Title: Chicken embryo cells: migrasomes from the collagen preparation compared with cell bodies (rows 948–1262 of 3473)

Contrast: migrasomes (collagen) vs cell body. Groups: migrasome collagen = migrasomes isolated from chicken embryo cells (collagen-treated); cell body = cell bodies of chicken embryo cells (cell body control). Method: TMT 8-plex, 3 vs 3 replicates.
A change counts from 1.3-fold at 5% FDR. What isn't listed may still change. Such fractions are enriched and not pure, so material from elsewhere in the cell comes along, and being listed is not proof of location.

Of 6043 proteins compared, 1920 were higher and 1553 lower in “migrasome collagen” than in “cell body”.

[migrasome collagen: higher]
  TPR_REGION domain-containing protein (TTC13)  3.1x, 3/3 agree
  Thioredoxin domain-containing protein (TXNDC11)  3.1x, 3/3 agree
  Frizzled-7 (FZD7)  3.1x, 3/3 agree
  Fibronectin type-III domain-containing protein (LRRN4)  3.1x, 3/3 agree
  Glutathione peroxidase (GPX7)  3.1x, 3/3 agree
  Alkylglycerone-phosphate synthase (AGPS)  3.1x, 3/3 agree
  Uncharacterized protein (NPTN)  3.1x, 3/3 agree
  Uncharacterized protein (ITIH2)  3.1x, 3/3 agree
  Endothelin receptor type A (EDNRA)  3.1x, 3/3 agree
  ER membrane protein complex subunit 3 (EMC3)  3.1x, 3/3 agree
  Uncharacterized protein (KCNJ13)  3.1x, 3/3 agree
  Uncharacterized protein (TMEM67)  3.1x, 3/3 agree
  Transmembrane protein 231 (TMEM231)  3.1x, 3/3 agree
  Guanine nucleotide-binding protein G11 alpha-subunit (GNA11)  3.1x, 3/3 agree
  Uncharacterized protein (TAPBPL)  3.1x, 3/3 agree
  Protein-tyrosine-phosphatase (PTPRC)  3.1x, 3/3 agree
  Tsukushi (TSKU)  3.1x, 3/3 agree
  Ribos_L4_asso_C domain-containing protein (RPL4)  3.1x, 3/3 agree
  Olfactomedin-like domain-containing protein (OLFML2B)  3.1x, 3/3 agree
  Alpha-(1,6)-fucosyltransferase (FUT8)  3.1x, 3/3 agree
  ATPase H(+)-transporting lysosomal accessory protein 2 (ATP6AP2)  3.1x, 3/3 agree
  Uncharacterized protein (SLC44A1)  3.1x, 3/3 agree
  Uncharacterized protein (FBN3)  3.1x, 3/3 agree
  Hyaluronoglucosaminidase (ABHD17B)  3.1x, 3/3 agree
  PIP49_C domain-containing protein (C9H3orf58)  3.1x, 3/3 agree
  Uncharacterized protein (HSD11B1a)  3.1x, 3/3 agree
  Spondin-1 (SPON1)  3x, 3/3 agree
  Microsomal signal peptidase 12 kDa subunit (SPCS1)  3x, 3/3 agree
  Metallophos domain-containing protein (TMEM62)  3x, 3/3 agree
  PRA1 family protein 3 (ARL6IP5)  3x, 3/3 agree
  Serpin H1 (SERPINH1)  3x, 3/3 agree
  Uncharacterized protein (MYOF)  3x, 3/3 agree
  Uncharacterized protein (A0A3Q3AV85)  3x, 3/3 agree
  RING-type domain-containing protein (RNF175)  3x, 3/3 agree
  von Willebrand factor (VWF)  3x, 3/3 agree
  Uncharacterized protein (E1C6J6)  3x, 3/3 agree
  Hemoglobin subunit pi (P02007)  3x, 3/3 agree
  Uncharacterized protein (SVIP)  3x, 3/3 agree
  Large ribosomal subunit protein uL29 (RPL35)  3x, 3/3 agree
  Beta-galactosidase (GLB1L2)  3x, 3/3 agree
  AB hydrolase-1 domain-containing protein (MEST)  3x, 3/3 agree
  Uncharacterized protein (DPY19L1)  3x, 3/3 agree
  Uncharacterized protein (P3H4)  3x, 3/3 agree
  V-type proton ATPase subunit a (ATP6V0A2)  3x, 3/3 agree
  FERM domain-containing protein (A0A1D5PTS7)  3x, 3/3 agree
  Uncharacterized protein (KIRREL)  3x, 3/3 agree
  alpha-1,2-Mannosidase (MAN1A2)  3x, 3/3 agree
  Uncharacterized protein (FIBIN)  3x, 3/3 agree
  Phospholipid-transporting ATPase (ATP8B4)  3x, 3/3 agree
  G protein alpha subunit (Galphai3)  3x, 3/3 agree
  Uncharacterized protein (ENTPD6)  3x, 3/3 agree
  Hexosyltransferase (CHSY1)  3x, 3/3 agree
  Signal sequence receptor subunit gamma (SSR3)  3x, 3/3 agree
  Epsilon-sarcoglycan (SGCE)  3x, 3/3 agree
  Polypeptide N-acetylgalactosaminyltransferase (GALNT2)  3x, 3/3 agree
  Receptor protein-tyrosine kinase (VEGFRKDRL)  3x, 3/3 agree
  Actin filament-associated protein 1-like 1 (AFAP1L1)  3x, 3/3 agree
  PKD_channel domain-containing protein (MCOLN1)  3x, 3/3 agree
  Uncharacterized protein (DECR2)  3x, 3/3 agree
  Carboxypeptidase (SCPEP1)  3x, 3/3 agree
  Uncharacterized protein (PEX11B)  3x, 3/3 agree
  Pleckstrin and Sec7 domain containing 3 (A0A1D5PIB7)  3x, 3/3 agree
  AMP-binding domain-containing protein (SLC27A4)  3x, 3/3 agree
  GDP-Man:Man(1)GlcNAc(2)-PP-Dol alpha-1,3-mannosyltransferase (ALG2)  3x, 3/3 agree
  Uncharacterized protein (ENTPD7)  3x, 3/3 agree
  Sema domain-containing protein (SEMA4G)  3x, 3/3 agree
  Cathepsin K (CTSK)  3x, 3/3 agree
  PBX homeobox interacting protein 1 (PBXIP1)  3x, 3/3 agree
  Amidase domain-containing protein (FAAHL)  3x, 3/3 agree
  FAD-binding FR-type domain-containing protein (CYBB)  3x, 3/3 agree
  Uncharacterized protein (GAS6)  2.9x, 3/3 agree
  Beta-1,4-galactosyltransferase (CKI)  2.9x, 3/3 agree
  PID domain-containing protein (GULP1)  2.9x, 3/3 agree
  Carboxypeptidase D (CPD)  2.9x, 3/3 agree
  Alpha-galactosidase (GLA)  2.9x, 3/3 agree
  Uncharacterized protein (TBXAS1)  2.9x, 3/3 agree
  Disintegrin and metalloproteinase domain-containing protein 10 (ADAM10)  2.9x, 3/3 agree
  Kremen protein (KREMEN1)  2.9x, 3/3 agree
  3-hydroxy-3-methylglutarate-CoA lyase (HMGCLL1)  2.9x, 3/3 agree
  Alpha-N-acetylgalactosaminide alpha-2,6-sialyltransferase 1 (ST6GALNAC1)  2.9x, 3/3 agree
  Uncharacterized protein (SPPL2A)  2.9x, 3/3 agree
  Membrane magnesium transporter (MMGT1)  2.9x, 3/3 agree
  Uncharacterized protein (DPY19L4)  2.9x, 3/3 agree
  Calcium-transporting ATPase (ATP2B4)  2.9x, 3/3 agree
  Uncharacterized protein (IMPAD1)  2.9x, 3/3 agree
  Uncharacterized protein (NEO1)  2.9x, 3/3 agree
  Uncharacterized protein (ST6GALNAC3)  2.9x, 3/3 agree
  Uncharacterized protein (TTC17)  2.9x, 3/3 agree
  Uncharacterized protein (DHRS7)  2.9x, 3/3 agree
  C-type lectin domain-containing protein (FREM1)  2.9x, 3/3 agree
  Lysyl oxidase homolog (LOXL3)  2.9x, 3/3 agree
  Microsomal signal peptidase 25 kDa subunit (A0A3Q2U1X8)  2.9x, 3/3 agree
  Prolyl 3-hydroxylase 1 (P3H1)  2.9x, 3/3 agree
  Dolichol-phosphate mannosyltransferase subunit 1 (DPM1)  2.9x, 3/3 agree
  Dihydroxyacetone phosphate acyltransferase (PDCD2)  2.9x, 3/3 agree
  Thioredoxin domain-containing protein (ERP44)  2.9x, 3/3 agree
  Uncharacterized protein (STEAP3)  2.9x, 3/3 agree
  Signal peptidase complex catalytic subunit SEC11 (SEC11C)  2.9x, 3/3 agree
  Uncharacterized protein (NELL2)  2.9x, 3/3 agree
  Serine protease 35 (A0A3Q2UF81)  2.9x, 3/3 agree
  TYR_PHOSPHATASE_2 domain-containing protein (PTP4A3)  2.9x, 3/3 agree
  AAA domain-containing protein (TOR3A)  2.9x, 3/3 agree
  Cytochrome b5 heme-binding domain-containing protein (PGRMC2)  2.9x, 3/3 agree
  Receptor protein-tyrosine kinase (EGFR)  2.9x, 3/3 agree
  Solute carrier family 30 member 1 (SLC30A1)  2.9x, 3/3 agree
  1-acyl-sn-glycerol-3-phosphate acyltransferase (AGPAT2)  2.9x, 3/3 agree
  Lipase (LIPA)  2.9x, 3/3 agree
  Protein-serine/threonine phosphatase (CTDSPL)  2.9x, 3/3 agree
  Uncharacterized protein (CFH)  2.9x, 3/3 agree
  Uncharacterized protein (TMEM120A)  2.9x, 3/3 agree
  Protein XRP2 (RP2)  2.9x, 3/3 agree
  Plasminogen (PLG)  2.9x, 3/3 agree
  Riboflavin-binding protein (P02752)  2.9x, 3/3 agree
  Uncharacterized protein (FBN1)  2.9x, 3/3 agree
  Tyrosine-protein kinase (LYN)  2.9x, 3/3 agree
  Peptidase M12B domain-containing protein (ADAMTS1)  2.9x, 3/3 agree
  Nicastrin (NCSTN)  2.8x, 3/3 agree
  Uncharacterized protein (LHFPL1)  2.8x, 3/3 agree
  Multidrug resistance-associated protein 1 (ABCC1)  2.8x, 3/3 agree
  Anoctamin (ANO10)  2.8x, 3/3 agree
  Procollagen-proline 3-dioxygenase (P3H3)  2.8x, 3/3 agree
  Uncharacterized protein (RHOQ)  2.8x, 3/3 agree
  Peptidylprolyl isomerase (LOC107050883)  2.8x, 3/3 agree
  Uncharacterized protein (RCN2)  2.8x, 3/3 agree
  Uncharacterized protein (LOC107050443)  2.8x, 3/3 agree
  Peptidyl-prolyl cis-trans isomerase (PPIB)  2.8x, 3/3 agree
  Inactive tyrosine-protein kinase 7 (PTK7)  2.8x, 3/3 agree
  Apelin receptor 1 (APLNR)  2.8x, 3/3 agree
  Dolichyl-phosphate-mannose--protein mannosyltransferase (TMTC2)  2.8x, 3/3 agree
  Uncharacterized protein (CYP46A1)  2.8x, 3/3 agree
  RAP2B, member of RAS oncogene family (A0A1D5PR96)  2.8x, 3/3 agree
  Uncharacterized protein (B3GLCT)  2.8x, 3/3 agree
  Polypeptide N-acetylgalactosaminyltransferase (GALNT7)  2.8x, 3/3 agree
  Apoptosis regulator Bcl-2 (BCL2)  2.8x, 3/3 agree
  Uncharacterized protein (MMR1L4)  2.8x, 3/3 agree
  Uncharacterized protein (HSD17B11)  2.8x, 3/3 agree
  Uncharacterized protein (APOA4)  2.8x, 3/3 agree
  Uncharacterized protein (SLC39A14)  2.8x, 3/3 agree
  Inositol-polyphosphate 5-phosphatase (INPP5A)  2.8x, 3/3 agree
  Phosphatidylinositol-glycan biosynthesis class X protein (F1P1G9)  2.8x, 3/3 agree
  Neurocalcin-delta (NCALD)  2.8x, 3/3 agree
  Uncharacterized protein (ROBO1)  2.8x, 3/3 agree
  Procollagen C-endopeptidase enhancer (A0A1D5P6B0)  2.8x, 3/3 agree
  Uncharacterized protein (CATSPER4)  2.8x, 3/3 agree
  Phospholipid-transporting ATPase (ATP8A1)  2.8x, 3/3 agree
  Uncharacterized protein (PRCP)  2.8x, 3/3 agree
  Uncharacterized protein (CYP26B1)  2.8x, 3/3 agree
  Uncharacterized protein (B4GALT2)  2.8x, 3/3 agree
  Aa_trans domain-containing protein (SLC38A10)  2.8x, 3/3 agree
  Torsin (TOR1A)  2.8x, 3/3 agree
  Uncharacterized protein (MYDGF)  2.8x, 3/3 agree
  Uncharacterized protein (TOR2A)  2.8x, 3/3 agree
  Uncharacterized protein (IGFBP7)  2.8x, 3/3 agree
  Adhesion molecule with Ig like domain 1 (A0A3Q2UFD7)  2.8x, 3/3 agree
  Sulfhydryl oxidase (QSOX2)  2.8x, 3/3 agree
  60S ribosomal protein L14 (RPL14)  2.8x, 3/3 agree
  Polypeptide N-acetylgalactosaminyltransferase (GALNT10)  2.8x, 3/3 agree

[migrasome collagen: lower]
  RRM domain-containing protein (FUS)  2x, 3/3 agree
  MPN domain-containing protein (STAMBPL1)  2x, 3/3 agree
  UBC core domain-containing protein (UBE2G2)  2x, 3/3 agree
  Calpain inhibitor (CAST)  2x, 3/3 agree
  Pre-mRNA-processing factor 19 (PRPF19)  2x, 3/3 agree
  TRANSKETOLASE_1 domain-containing protein (TKTL1)  2x, 3/3 agree
  Phosphoglycerate kinase (PGK2)  2x, 3/3 agree
  Parathion hydrolase-related protein (PTER)  2x, 3/3 agree
  Histone deacetylase complex subunit SAP130 (SAP130)  2x, 3/3 agree
  E3 ubiquitin-protein ligase RNF185 (RNF185)  2x, 3/3 agree
  Uncharacterized protein (ARID3B)  2x, 3/3 agree
  Proteasome activator complex subunit 3 (PSME3)  2x, 3/3 agree
  Uncharacterized protein (PDLIM5)  2x, 3/3 agree
  Uncharacterized protein (BRD4)  2x, 3/3 agree
  Kinase (ITPKA)  2x, 3/3 agree
  TFIIS N-terminal domain-containing protein (IWS1)  2x, 3/3 agree
  Cyclin-dependent kinase 9 (CDK9)  2x, 3/3 agree
  Uncharacterized protein (TRIAP1)  2x, 3/3 agree
  RanBD1 domain-containing protein (RANBP3)  2x, 3/3 agree
  Uncharacterized protein (ZNF207)  2x, 3/3 agree
  Uncharacterized protein (PHF3)  2x, 3/3 agree
  Bromo domain-containing protein (ATAD2B)  2x, 3/3 agree
  L-lactate dehydrogenase (LDHA)  2x, 3/3 agree
  Shootin-1 (SHTN1)  2x, 3/3 agree
  Uncharacterized protein (UTP14A)  2x, 3/3 agree
  Sm domain-containing protein (LSM6)  2x, 3/3 agree
  Nop domain-containing protein (NOP56)  2x, 3/3 agree
  SWI/SNF-related matrix-associated actin-dependent regulator of chromatin subfamily B member 1 (SMARCB1)  2x, 3/3 agree
  UDG domain-containing protein (TDG)  2x, 3/3 agree
  DGCR8 microprocessor complex subunit (DGCR8)  2x, 3/3 agree
  Apoptosis inhibitor 5 (API5)  2x, 3/3 agree
  PPM-type phosphatase domain-containing protein (PPM1G)  2x, 3/3 agree
  B30.2/SPRY domain-containing protein (HNRNPUL1)  2x, 3/3 agree
  Peptidylprolyl isomerase (FKBP8)  2x, 3/3 agree
  Uncharacterized protein (LAMB3)  2x, 3/3 agree
  E3 ubiquitin protein ligase (RNF20)  2x, 3/3 agree
  RNA helicase (LOC423693)  2x, 3/3 agree
  BAF chromatin remodeling complex subunit BCL7A (E1BWB1)  2x, 3/3 agree
  NADP-retinol dehydrogenase (RDH10)  2x, 3/3 agree
  Uncharacterized protein (MLF2)  2x, 3/3 agree
  Uncharacterized protein (ARHGEF16)  2x, 3/3 agree
  DNA helicase (CHD1Z)  2x, 3/3 agree
  Uncharacterized protein (CHKA)  2x, 3/3 agree
  DNA-directed RNA polymerase II subunit E (POLR2E)  2x, 3/3 agree
  Uncharacterized protein (RBM19)  2x, 3/3 agree
  Cytochrome c (CYC)  2x, 3/3 agree
  Nsp1_C domain-containing protein (NUP62)  2x, 3/3 agree
  Uncharacterized protein (SF3A1)  2x, 3/3 agree
  SWIB domain-containing protein (SMARCD2)  2x, 3/3 agree
  Uncharacterized protein (CHERP)  2x, 3/3 agree
  Uncharacterized protein (MYBBP1A)  2x, 3/3 agree
  RNA-binding protein 8A (RBM8A)  2x, 3/3 agree
  Uncharacterized protein (SCRN1)  2x, 3/3 agree
  Uncharacterized protein (PPP1R2)  2x, 3/3 agree
  Uncharacterized protein (SMC1A)  2x, 3/3 agree
  Uncharacterized protein (RBM12)  2x, 3/3 agree
  Uncharacterized protein (LOC100857637)  2x, 3/3 agree
  Uncharacterized protein (PUF60)  2x, 3/3 agree
  LIM and SH3 protein (lasp-2)  2x, 3/3 agree
  Uncharacterized protein (GORASP1)  2x, 3/3 agree
  WD_REPEATS_REGION domain-containing protein (WDR43)  2x, 3/3 agree
  WD_REPEATS_REGION domain-containing protein (BUB3)  2x, 3/3 agree
  Small nuclear ribonucleoprotein Sm D2 (SNRPD2)  2x, 3/3 agree
  Sas10 domain-containing protein (UTP3)  2x, 3/3 agree
  POU domain, class 2, transcription factor 1 (POU2F1)  2x, 3/3 agree
  Death inducer-obliterator 1 (A0A1L1RMI5)  2x, 3/3 agree
  Protein BUD31 homolog (BUD31)  2x, 3/3 agree
  Uncharacterized protein (SMARCA5)  2x, 3/3 agree
  CID domain-containing protein (PCF11)  2x, 3/3 agree
  Endoplasmic reticulum transmembrane protein (BCAP31)  2x, 3/3 agree
  Fructose-bisphosphatase (FBP1)  2x, 3/3 agree
  U2snRNP auxiliary factor small subunit (U2AF1)  2x, 3/3 agree
  Fibrillar collagen NC1 domain-containing protein (A0A1L1RNI7)  2x, 3/3 agree
  Heterogeneous nuclear ribonucleoprotein K (HNRNPK)  1.9x, 3/3 agree
  IF rod domain-containing protein (KRT40)  1.9x, 3/3 agree
  Uncharacterized protein (FUBP3)  1.9x, 3/3 agree
  Bifunctional methylenetetrahydrofolate dehydrogenase/cyclohydrolase, mitochondrial (MTHFD2)  1.9x, 3/3 agree
  Uncharacterized protein (TCERG1)  1.9x, 3/3 agree
  Uncharacterized protein (SMARCA2)  1.9x, 3/3 agree
  Uncharacterized protein (ACTL6A)  1.9x, 3/3 agree
  Uncharacterized protein (SSB)  1.9x, 3/3 agree
  ATP-dependent helicase ATRX (ATRX)  1.9x, 3/3 agree
  RRM domain-containing protein (EIF4B)  1.9x, 3/3 agree
  Uncharacterized protein (LOC107050474)  1.9x, 3/3 agree
  Glutathione transferase (LOC395611)  1.9x, 3/3 agree
  Sm protein F (SNRPF)  1.9x, 3/3 agree
  Uncharacterized protein (GGT2)  1.9x, 3/3 agree
  SH3 domain-binding glutamic acid-rich-like protein (SH3BGRL3)  1.9x, 3/3 agree
  HDAg domain-containing protein (NELFA)  1.9x, 3/3 agree
  PRP4 pre-mRNA-processing factor 4 homolog (PRPF4B)  1.9x, 3/3 agree
  Eukaryotic translation initiation factor 4H (EIF4H)  1.9x, 3/3 agree
  tRNA selenocysteine 1-associated protein 1 (C2H6orf52)  1.9x, 3/3 agree
  Phosphoserine aminotransferase (PSAT1)  1.9x, 3/3 agree
  RNA polymerase-associated protein LEO1 (LEO1)  1.9x, 3/3 agree
  Non-specific serine/threonine protein kinase (PAK1)  1.9x, 3/3 agree
  Extracellular fatty acid-binding protein (EXFABP)  1.9x, 3/3 agree
  Deoxynucleoside triphosphate triphosphohydrolase SAMHD1 (SAMHD1)  1.9x, 3/3 agree
  CDK-activating kinase assembly factor MAT1 (MNAT1)  1.9x, 3/3 agree
  Inositol-1-monophosphatase (IMPA2)  1.9x, 3/3 agree
  Uncharacterized protein (LUC7L)  1.9x, 3/3 agree
  J domain-containing protein (LOC107049075)  1.9x, 3/3 agree
  FPG_CAT domain-containing protein (NEIL1)  1.9x, 3/3 agree
  Pyridoxal kinase (PDXK)  1.9x, 3/3 agree
  Uncharacterized protein (EIF4E)  1.9x, 3/3 agree
  Calponin (CNN3)  1.9x, 3/3 agree
  Cellular retinoic acid-binding protein 2 (CRABP2)  1.9x, 3/3 agree
  WD_REPEATS_REGION domain-containing protein (UTP18)  1.9x, 3/3 agree
  Uncharacterized protein (NUP160)  1.9x, 3/3 agree
  Heat shock 70 kDa protein (P08106)  1.9x, 3/3 agree
  Ubiquitin-like protein 5 (UBL5)  1.9x, 3/3 agree
  Tuftelin-interacting protein 11 (TFIP11)  1.9x, 3/3 agree
  Uncharacterized protein (INTS13)  1.9x, 3/3 agree
  Phosphomannomutase (PMM2)  1.9x, 3/3 agree
  RNA helicase (DHX38)  1.9x, 3/3 agree
  Structural maintenance of chromosomes protein (SMC3)  1.9x, 3/3 agree
  WD_REPEATS_REGION domain-containing protein (DMXL1)  1.9x, 3/3 agree
  Uncharacterized protein (BCL2L15)  1.9x, 3/3 agree
  Uncharacterized protein (NUMA1)  1.9x, 3/3 agree
  Uncharacterized protein (A0A3Q2UMZ3)  1.9x, 3/3 agree
  U6 snRNA-associated Sm-like protein LSm4 (LSM4)  1.9x, 3/3 agree
  Ubiquitin-fold modifier-conjugating enzyme 1 (UFC1)  1.9x, 3/3 agree
  Adenosine aminohydrolase (ADA)  1.9x, 3/3 agree
  Pyridoxal phosphate homeostasis protein (PROSC)  1.9x, 3/3 agree
  Uncharacterized protein (MTA1)  1.9x, 3/3 agree
  RNA helicase (DDX17)  1.9x, 3/3 agree
  Uncharacterized protein (TOM1L1)  1.9x, 3/3 agree
  IRF-2BP1_2 domain-containing protein (C5H14orf4)  1.9x, 3/3 agree
  Retinal dehydrogenase 2 (ALDH1A2)  1.9x, 3/3 agree
  U3 small nucleolar RNA-associated protein 15 homolog (UTP15)  1.9x, 3/3 agree
  Ubiquitin specific peptidase 53 (USP53)  1.9x, 3/3 agree
  Uncharacterized protein (UBP1)  1.9x, 3/3 agree
  CARD_2 domain-containing protein (MAVS)  1.9x, 3/3 agree
  DZF domain-containing protein (ILF2)  1.9x, 3/3 agree
  Protein CDV3 homolog (CDV3)  1.9x, 3/3 agree
  DNA helicase (CHD5)  1.9x, 3/3 agree
  AAA_lid_3 domain-containing protein (LOC112531384)  1.9x, 3/3 agree
  Low molecular weight phosphotyrosine protein phosphatase (ACP1)  1.9x, 3/3 agree
  PARP12  1.9x, 3/3 agree
  WD_REPEATS_REGION domain-containing protein (WDR3)  1.9x, 3/3 agree
  Zinc finger CCCH domain-containing protein 15 (ZC3H15)  1.9x, 3/3 agree
  Uncharacterized protein (RAB2B)  1.9x, 3/3 agree
  Nudix hydrolase domain-containing protein (NUDT14)  1.9x, 3/3 agree
  Uncharacterized protein (NXF1)  1.9x, 3/3 agree
  Uncharacterized protein (NUP155)  1.9x, 3/3 agree
  Cytochrome c oxidase assembly factor 6 (A0A1D5PE68)  1.9x, 3/3 agree
  Uncharacterized protein (RBM45)  1.9x, 3/3 agree
  Poly(A) polymerase (PAPOLB)  1.9x, 3/3 agree
  Guanine nucleotide-binding protein-like 3 (GNL3)  1.9x, 3/3 agree
  Uncharacterized protein (PTBP3)  1.9x, 3/3 agree
  Uncharacterized protein (SYNCRIP)  1.8x, 3/3 agree
  Uncharacterized protein (BCL7B)  1.8x, 3/3 agree
  Uncharacterized protein (TP53BP1)  1.8x, 3/3 agree
  Phosphoglycerate mutase 1 (PGAM1)  1.8x, 3/3 agree
  Bromodomain-containing protein 7 (BRD7)  1.8x, 3/3 agree
  2-phospho-D-glycerate hydro-lyase (ENO1)  1.8x, 3/3 agree
  Uncharacterized protein (F1NA05)  1.8x, 3/3 agree
  AAA domain-containing protein (CHTF18)  1.8x, 3/3 agree
  Splicing factor 3B subunit 5 (SF3B5)  1.8x, 3/3 agree